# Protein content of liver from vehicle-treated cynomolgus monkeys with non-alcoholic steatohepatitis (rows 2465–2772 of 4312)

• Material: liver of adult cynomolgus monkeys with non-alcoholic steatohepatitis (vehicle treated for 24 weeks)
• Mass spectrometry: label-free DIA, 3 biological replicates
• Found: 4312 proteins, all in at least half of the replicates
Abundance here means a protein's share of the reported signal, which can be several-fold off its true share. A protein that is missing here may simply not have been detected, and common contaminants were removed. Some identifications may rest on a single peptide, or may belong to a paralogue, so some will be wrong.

id	protein	abundance (ppm)	found_in
EGM_08052	PAT complex subunit CCDC47	16	3/3
API5	Uncharacterized protein	16	3/3
EGM_20128	Complement C2	16	3/3
COL12A1	Uncharacterized protein	16	3/3
ST3GAL6	Uncharacterized protein	16	3/3
ACLY	ATP-citrate synthase	16	3/3
PTPRF	Uncharacterized protein	16	3/3
DRG1	OBG-type G domain-containing protein	16	3/3
CSNK1A1	Protein kinase domain-containing protein	16	3/3
EGM_09874	WH1 domain-containing protein	16	3/3
MIA3	SH3 domain-containing protein	16	3/3
CYP2A26	Cytochrome P450 2A26	16	3/3
EGM_10397	Golgin subfamily B member 1	16	2/3
I7GLY7	Macaca fascicularis brain cDNA clone: QtrA-14430, similar to human proteasome (prosome, macropain) 26S subunit, ATPase, 3(PSMC3), mRNA, RefSeq: NM_002804.3	16	2/3
PGGT1B	Uncharacterized protein	16	3/3
EGM_02722	AMP_N domain-containing protein	16	3/3
EGM_02376	Essential for reactive oxygen species protein	16	3/3
EGM_08620	Collagen IV NC1 domain-containing protein	16	3/3
EGM_07120	Queuosine salvage protein	16	3/3
EGM_18326	Cytosolic purine 5'-nucleotidase	16	3/3
ALG12	Mannosyltransferase	16	3/3
ARVCF	Uncharacterized protein	16	3/3
NAP1L1	Nucleosome assembly protein 1 like 1	16	3/3
A0A2K5UKC3	Calponin	16	3/3
OSBP	Oxysterol-binding protein	16	3/3
EGM_07746	Carboxypeptidase	16	3/3
A0A2K5WB63	Deoxyribonuclease-2-alpha	16	3/3
EGM_18357	Programmed cell death protein 4	16	3/3
TCIRG1	V-type proton ATPase subunit a	16	3/3
EPB41L2	FERM domain-containing protein	16	3/3
EGM_05336	Large ribosomal subunit protein bL21m	16	3/3
TRADD	Death domain-containing protein	16	3/3
CCDC93	KOG2701 domain-containing protein	16	3/3
A0A2K5UTP5	Coronin	16	3/3
TPM2	Uncharacterized protein	16	3/3
VASN	Uncharacterized protein	15	3/3
SEC16A	Protein transport protein sec16	15	3/3
EGM_20101	3-keto-steroid reductase/17-beta-hydroxysteroid dehydrogenase 7	15	3/3
OAS3	Uncharacterized protein	15	3/3
MRM3	SpoU_sub_bind domain-containing protein	15	3/3
PECAM1	Uncharacterized protein	15	3/3
EGM_10969	Neprilysin	15	3/3
ARRB1	Beta-arrestin-1	15	3/3
STXBP2	Uncharacterized protein	15	3/3
MRPS5	S5 DRBM domain-containing protein	15	3/3
EGM_11998	1-phosphatidylinositol 4,5-bisphosphate phosphodiesterase gamma	15	3/3
TEP1	Uncharacterized protein	15	3/3
DHRS7B	Uncharacterized protein	15	3/3
MYO1D	Uncharacterized protein	15	3/3
A0A2K5UP51	Uncharacterized protein	15	3/3
BPGM	Bisphosphoglycerate mutase	15	3/3
EGM_18676	Cytochrome b-245 heavy chain	15	3/3
IFIT1	Antiviral innate immune response effector IFIT1	15	3/3
I7GDN5	Macaca fascicularis brain cDNA clone: QflA-23190, similar to human transferrin (TF), mRNA, RefSeq: NM_001063.2	15	2/3
EGM_00799	Glyco_18 domain-containing protein	15	3/3
EGM_11898	NAD(P)H dehydrogenase [quinone] 1	15	3/3
UCK1	Uridine-cytidine kinase	15	3/3
RHOG	Macaca fascicularis brain cDNA clone: QorA-10439, similar to human ras homolog gene family, member G (rho G) (RHOG), mRNA, RefSeq: NM_001665.2	15	3/3
BPI	Uncharacterized protein	15	3/3
NUCB2	Uncharacterized protein	15	3/3
EGM_04686	BRISC and BRCA1-A complex member 2	15	3/3
NPC2	NPC intracellular cholesterol transporter 2	15	3/3
EMC1	EMC1_C domain-containing protein	15	3/3
G6PD	Uncharacterized protein	15	3/3
FAM114A1	Uncharacterized protein	15	3/3
A0A2K5VF53	Amino_oxidase domain-containing protein	15	3/3
A0A2K5W0E6	Gal_mutarotas_2 domain-containing protein	15	3/3
C9orf64	Queuosine salvage protein	15	3/3
CIAO2B	FeS_assembly_P domain-containing protein	15	3/3
AP3D1	AP-3 complex subunit delta	15	3/3
ATG7	Ubiquitin-like modifier-activating enzyme ATG7	15	3/3
EGM_17346	Carbonic anhydrase-related protein	15	3/3
RAP1GDS1	Uncharacterized protein	15	3/3
EGM_08476	Gene expressed in odontoblasts	15	3/3
AK1	Adenylate kinase isoenzyme 1	15	3/3
INPP5K	IPPc domain-containing protein	15	3/3
EGM_07937	V-type proton ATPase subunit a	15	3/3
ERMP1	Peptidase_M28 domain-containing protein	15	3/3
A0A2K5TL59	Progranulin	15	3/3
SPTBN2	Spectrin beta chain	15	3/3
EGM_10967	Acetyl-coenzyme A transporter 1	15	3/3
A0A2K5U9N9	WD_REPEATS_REGION domain-containing protein	15	3/3
LXN	Uncharacterized protein	15	3/3
ATP6V1G1	V-type proton ATPase subunit G	15	3/3
CBS	Cystathionine beta-synthase	15	3/3
EGM_15304	COMM domain-containing protein 10	15	3/3
DYNLRB1	Dynein light chain roadblock	15	3/3
EGM_13772	MFS domain-containing protein	15	2/3
EGM_04005	Grancalcin	15	2/3
EIF3H	Eukaryotic translation initiation factor 3 subunit H	15	3/3
TPD52	Tumor protein D52	15	3/3
EGM_02627	Heme oxygenase 1	15	3/3
EGM_04764	ABC transporter domain-containing protein	15	3/3
EGM_19081	Long-chain-fatty-acid--CoA ligase 4	15	3/3
USP7	Uncharacterized protein	15	3/3
EGM_15982	Replicative senescence down-regulated leo1-like protein	15	3/3
MRRF	RRF domain-containing protein	15	3/3
MARCO	SRCR domain-containing protein	15	3/3
KPNA3	Importin subunit alpha	15	3/3
C1QBP	Uncharacterized protein	15	3/3
NAGS	N-acetyltransferase domain-containing protein	15	3/3
SERPINB8	SERPIN domain-containing protein	15	3/3
EGM_06057	Mth938 domain-containing protein	15	3/3
IDH3G	Isocitrate dehydrogenase [NAD] subunit gamma, mitochondrial	15	3/3
MPDZ	Uncharacterized protein	15	3/3
ZNRD2	Uncharacterized protein	15	3/3
MAP2K2	Protein kinase domain-containing protein	15	3/3
UBA7	UBA_e1_C domain-containing protein	15	3/3
EGM_00545	CTP synthase	15	3/3
KRAS	Uncharacterized protein	15	3/3
A0A2K5WHD1	Tropomyosin alpha-3 chain	15	3/3
EGM_02133	Aminotran_5 domain-containing protein	15	3/3
NPTN	Uncharacterized protein	15	3/3
A0A2K5V0Y7	Caseinolytic mitochondrial matrix peptidase chaperone subunit X	15	3/3
GATD1	Uncharacterized protein	15	3/3
MPV17L	Uncharacterized protein	15	3/3
PRKACB	Uncharacterized protein	15	3/3
THYN1	EVE domain-containing protein	15	3/3
A0A2K5U4U7	40S ribosomal protein S27	15	3/3
TSFM	Elongation factor Ts, mitochondrial	15	3/3
CD1D	Ig-like domain-containing protein	15	3/3
ACADL	Long-chain specific acyl-CoA dehydrogenase, mitochondrial	15	3/3
CYRIB	CYFIP related Rac1 interactor B	15	3/3
CUL1	CULLIN_2 domain-containing protein	15	3/3
EGM_00534	CAAX prenyl protease	15	3/3
RHOT1	Mitochondrial Rho GTPase	15	3/3
LSM1	U6 snRNA-associated Sm-like protein LSm1	15	3/3
EGM_06015	CHCH domain-containing protein	15	3/3
KPNA4	Importin subunit alpha	15	2/3
PRMT5	Protein arginine N-methyltransferase 5	15	3/3
EGM_11095	J domain-containing protein	15	3/3
CIAO2A	Cytosolic iron-sulfur assembly component 2A	15	3/3
EGM_15009	Complement component C6	15	3/3
PTPMT1	TYR_PHOSPHATASE_2 domain-containing protein	15	3/3
EPDR1	Mammalian ependymin-related protein 1	15	3/3
EGM_01351	Cornichon family member 4	15	2/3
EGM_14372	Annexin	15	3/3
SLC35B2	Uncharacterized protein	15	3/3
LCLAT1	PlsC domain-containing protein	15	3/3
A0A2K5WP89	Ovostatin	15	3/3
MARS2	tRNA-synt_1g domain-containing protein	14	3/3
EGM_12169	Congenital heart disease 5 protein	14	3/3
A0A2K5W439	L51_S25_CI-B8 domain-containing protein	14	3/3
EGM_15130	Small ribosomal subunit protein mS27	14	3/3
PTRH2	Uncharacterized protein	14	3/3
UBE2I	UBIQUITIN_CONJUGAT_2 domain-containing protein	14	3/3
SERPINF2	SERPIN domain-containing protein	14	3/3
COX20	Uncharacterized protein	14	3/3
GXYLT1	Uncharacterized protein	14	2/3
PITRM1	M16C_associated domain-containing protein	14	3/3
XPO7	Importin N-terminal domain-containing protein	14	3/3
ITGB2	Integrin beta	14	3/3
F7	Uncharacterized protein	14	3/3
PTPN6	Tyrosine-protein phosphatase non-receptor type	14	3/3
EGM_01585	TPR_MLP1_2 domain-containing protein	14	3/3
RANBP1	RanBD1 domain-containing protein	14	3/3
CLMN	Uncharacterized protein	14	3/3
AASDHPPT	ACPS domain-containing protein	14	3/3
SELENOO	Uncharacterized protein	14	3/3
OSBPL9	Oxysterol-binding protein	14	3/3
EGM_08004	Tr-type G domain-containing protein	14	3/3
XPOT	Exportin-T	14	3/3
PPL	SH3 domain-containing protein	14	2/3
MTX1	Metaxin-1	14	3/3
EGM_14141	Large ribosomal subunit protein uL18m	14	3/3
EGM_08902	ER-Golgi intermediate compartment 53 kDa protein	14	3/3
VARS2	Uncharacterized protein	14	3/3
CHMP4B	Charged multivesicular body protein 4B	14	3/3
A0A2K5WG23	AA_TRNA_LIGASE_II_ALA domain-containing protein	14	3/3
EGM_16213	Mesoderm development protein	14	3/3
TTLL12	Uncharacterized protein	14	3/3
SNX27	Uncharacterized protein	14	3/3
ZBTB8OS	Archease domain-containing protein	14	3/3
ECPAS	Vac14_Fab1_bd domain-containing protein	14	3/3
EPS15	Uncharacterized protein	14	3/3
EGM_10537	Translocon-associated protein subunit gamma	14	3/3
CUL2	CULLIN_2 domain-containing protein	14	3/3
EGM_00217	Short-chain dehydrogenase/reductase 3	14	3/3
A0A2K5UG38	IF rod domain-containing protein	14	2/3
EIF2B1	Translation initiation factor eIF2B subunit alpha	14	3/3
CTSS	Uncharacterized protein	14	3/3
APOOL	MICOS complex subunit	14	3/3
A0A2K5W3B8	Armadillo repeat-containing protein 8	14	3/3
EGM_02763	Protein kinase C and casein kinase substrate in neurons 2	14	3/3
A0A2K5WB59	DEFENSIN domain-containing protein	14	2/3
MON2	Uncharacterized protein	14	3/3
ROCK1	Rho-associated protein kinase	14	3/3
PPIL1	Peptidyl-prolyl cis-trans isomerase	14	3/3
TRA2A	RRM domain-containing protein	14	3/3
SEC24B	Uncharacterized protein	14	3/3
EGM_18072	Group XIIB secretory phospholipase A2-like protein	14	3/3
A0A2K5UEK7	Ig-like domain-containing protein	14	3/3
EGM_16297	Vacuolar protein sorting-associated protein 33B	14	3/3
SNX2	Sorting nexin-2	14	3/3
EGM_15327	Aldedh domain-containing protein	14	3/3
EGM_05212	Myc box-dependent-interacting protein 1	14	3/3
ATP6AP1	Uncharacterized protein	14	3/3
CPSF1	CPSF_A domain-containing protein	14	3/3
ACBD4	ACB domain-containing protein	14	3/3
LDAH	Uncharacterized protein	14	3/3
MASP2	Uncharacterized protein	14	3/3
COPZ2	Clat_adaptor_s domain-containing protein	14	3/3
EGM_16785	PID domain-containing protein	14	3/3
COL4A3BP	Ceramide transfer protein	14	2/3
EGM_10989	Selenoprotein T	14	3/3
PRCP	Uncharacterized protein	14	3/3
ISCA2	Fe-S_biosyn domain-containing protein	14	3/3
FXYD1	FXYD domain-containing ion transport regulator	14	3/3
EGM_11537	THUMP domain-containing protein	14	3/3
EGM_07852	Protein C35	14	3/3
RHEB	Uncharacterized protein	14	3/3
DRAP1	CBFD_NFYB_HMF domain-containing protein	14	3/3
A0A2K5U5I8	28S ribosomal protein S36, mitochondrial	14	3/3
I7GJ17	Macaca fascicularis brain cDNA clone: QmoA-10570, similar to human protein S (alpha) (PROS1), mRNA, RefSeq: NM_000313.1	14	3/3
ABRAXAS2	MPN domain-containing protein	14	3/3
F10	Uncharacterized protein	14	3/3
EGM_13490	Prefoldin subunit 6	14	3/3
EGM_13961	Vacuolar protein sorting-associated protein VTA1 homolog	14	3/3
SNRPC	U1 small nuclear ribonucleoprotein C	14	3/3
TMEM70	Uncharacterized protein	13	3/3
A0A2K5WK94	Serine/threonine-protein phosphatase	13	3/3
EGM_16623	RNA transcription, translation and transport factor protein	13	3/3
FGL1	Fibrinogen C-terminal domain-containing protein	13	3/3
EGM_15057	Superkiller viralicidic activity 2-like 2	13	3/3
VPS13C	Uncharacterized protein	13	3/3
ARFGEF2	SEC7 domain-containing protein	13	3/3
HSCB	Uncharacterized protein	13	3/3
ATP11C	Phospholipid-transporting ATPase	13	3/3
DDI2	Ubiquitin-like domain-containing protein	13	3/3
APOC4	Apolipoprotein C-IV	13	3/3
LMF1	Lipase maturation factor	13	3/3
MOCOS	Molybdenum cofactor sulfurase	13	3/3
TINAGL1	Pept_C1 domain-containing protein	13	3/3
A0A2K5UGQ8	Ig-like domain-containing protein	13	2/3
EGM_14688	Barrier-to-autointegration factor	13	3/3
EGM_19859	Glutathione S-transferase	13	3/3
NPEPL1	CYTOSOL_AP domain-containing protein	13	3/3
DYNC1H1	Dynein cytoplasmic 1 heavy chain 1	13	3/3
ITIH1	Uncharacterized protein	13	3/3
WDR26	Uncharacterized protein	13	3/3
AGK	DAGKc domain-containing protein	13	3/3
MIPEP	Peptidase_M3 domain-containing protein	13	3/3
WASHC4	Uncharacterized protein	13	3/3
EGM_06939	Phospholipase A-2-activating protein	13	3/3
G7PRF1	Protein SET	13	3/3
G7PJT9	Protein mago nashi-like protein 2	13	3/3
NAT1	N-acetyltransferase 1	13	3/3
A0A2K5UJF0	Protein associated with LIN7 2, MAGUK p55 family member	13	3/3
PGM5	Uncharacterized protein	13	3/3
EGM_02626	Target of myb1 membrane trafficking protein	13	3/3
RDH10	Uncharacterized protein	13	3/3
EGM_01860	Tumor protein D54	13	3/3
PAFAH1B1	Platelet-activating factor acetylhydrolase IB subunit alpha	13	3/3
EGM_18979	Protein diaphanous homolog 2	13	3/3
EGM_06191	CULLIN_2 domain-containing protein	13	3/3
A0A2K5U5N7	Ras-related protein Rab-13	13	3/3
CRISP3	ShKT domain-containing protein	13	3/3
TOP2B	DNA topoisomerase 2	13	3/3
EGM_16158	Alpha-mannosidase 2C1	13	3/3
EGM_01172	Robl_LC7 domain-containing protein	13	3/3
PGLYRP2	Uncharacterized protein	13	3/3
LSM4	U6 snRNA-associated Sm-like protein LSm4	13	3/3
SLC26A1	Sulfate anion transporter 1	13	3/3
STAU1	Uncharacterized protein	13	3/3
COQ4	Ubiquinone biosynthesis protein COQ4 homolog, mitochondrial	13	3/3
ABHD12	Lysophosphatidylserine lipase ABHD12	13	3/3
EGM_01033	RNA-binding protein 8A	13	3/3
ABCB4	ATP binding cassette subfamily B member 4	13	3/3
TBRG4	RAP domain-containing protein	13	3/3
A0A2K5W1U4	PALP domain-containing protein	13	3/3
COPG2	Coatomer subunit gamma	13	3/3
EGM_10597	Signal peptidase complex subunit 1	13	3/3
EGM_17321	39S ribosomal protein L15, mitochondrial	13	3/3
EGM_20282	DUF2452 domain-containing protein	13	3/3
PCMTD1	Uncharacterized protein	13	3/3
EGM_06316	Ig-like domain-containing protein	13	3/3
CCDC6	Uncharacterized protein	13	3/3
GPX3	Glutathione peroxidase	13	3/3
EGM_04710	Protein YIPF	13	3/3
CAPN7	Calpain catalytic domain-containing protein	13	3/3
EGM_11222	Dynamin-type G domain-containing protein	13	3/3
CRIP2	Uncharacterized protein	13	2/3
SUGCT	Uncharacterized protein	13	3/3
EGM_16761	Hepatic sodium/bile acid cotransporter	13	3/3
DSG2	Uncharacterized protein	13	3/3
EGM_18135	Transket_pyr domain-containing protein	13	3/3
AQR	RNA helicase aquarius	13	2/3
CYP1A1	Cytochrome P450 1A1	13	3/3
ENOPH1	Enolase-phosphatase E1	13	3/3
ELMO1	ELMO domain-containing protein	13	3/3
GPC6	Uncharacterized protein	13	2/3
Q4R3T7	Testis cDNA clone: QtsA-14162, similar to human mannosyl (alpha-1,6-)-glycoproteinbeta-1,2-N- acetylglucosaminyltransferase (MGAT2)	13	3/3
CYP3A5	Cytochrome P450 3A5	13	2/3
EGM_17701	Epiplakin	13	3/3
RABEPK	Uncharacterized protein	13	3/3
UTRN	Uncharacterized protein	13	3/3
A0A2K5UBM4	Peptidyl-prolyl cis-trans isomerase	13	3/3
DSC2	Uncharacterized protein	13	3/3
CASP10	Uncharacterized protein	13	3/3
COA1	Uncharacterized protein	13	3/3
PLIN4	Uncharacterized protein	13	3/3
GNAI1	Uncharacterized protein	13	3/3
EGM_07311	Derlin	13	3/3
HCK	Tyrosine-protein kinase HCK	13	2/3
SCRIB	Uncharacterized protein	13	3/3
RAB4A	Uncharacterized protein	13	3/3
NUP133	Nucleoporin_C domain-containing protein	13	3/3
OXSM	3-oxoacyl-[acyl-carrier-protein] synthase, mitochondrial	13	3/3